# Akkermansia muciniphila Amuc_0799 Pyruvate flavodoxin/ferredoxin oxidoreductase domain protein [B2UQ98]

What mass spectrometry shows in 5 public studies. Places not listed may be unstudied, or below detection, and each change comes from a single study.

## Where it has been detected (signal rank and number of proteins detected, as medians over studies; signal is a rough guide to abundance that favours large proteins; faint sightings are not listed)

- cultured cells	#95 of 710 (3 studies, 7 to 140)
- feces (Mus musculus with Bacteroides caecimuris with Akkermansia muciniphila)	#510 of 3900 (1 study)

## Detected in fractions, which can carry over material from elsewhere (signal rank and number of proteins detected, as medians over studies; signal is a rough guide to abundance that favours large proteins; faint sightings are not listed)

- cultured cells, EV-free supernatant	#25 of 1000 (1 study)
- cultured cells, extracellular vesicles	#150 of 1200 (1 study)

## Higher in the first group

- added Akkermansia muciniphila vs Bacteroides caecimuris alone, in Hsp60-deleted mice — feces of gnotobiotic mice colonized with Bacteroides caecimuris — quantified only in Hsp60 deletion, +Akkermansia (n=6)

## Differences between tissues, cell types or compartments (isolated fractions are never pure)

- extracellular vesicles vs EV-free supernatant — secreted fractions of Akkermansia muciniphila culture medium — 6.6× lower (n=3)